# Schizosaccharomyces pombe SPAC12B10.01c Probable ubiquitin fusion degradation protein C12B10.01c

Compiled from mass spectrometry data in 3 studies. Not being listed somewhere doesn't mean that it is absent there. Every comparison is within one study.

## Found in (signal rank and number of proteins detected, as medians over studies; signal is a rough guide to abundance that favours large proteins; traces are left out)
- cultured cells [rank 2500 of 3600 (1 study)]

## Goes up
- Schizosaccharomyces pombe whole-cell lysates | phosphate-free medium for 8 h vs before starvation | 1.4-fold
- Schizosaccharomyces pombe whole-cell lysates | phosphate-free medium for 12 h vs before starvation | 1.4-fold
- Schizosaccharomyces pombe whole-cell lysates | phosphate-free medium for 24 h vs before starvation | 1.3-fold

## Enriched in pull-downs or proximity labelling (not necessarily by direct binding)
- anti-GFP pull-downs from Schizosaccharomyces pombe cells | Epe1-GFP pull-down vs untagged control | quantified only in Epe1-GFP (n=3)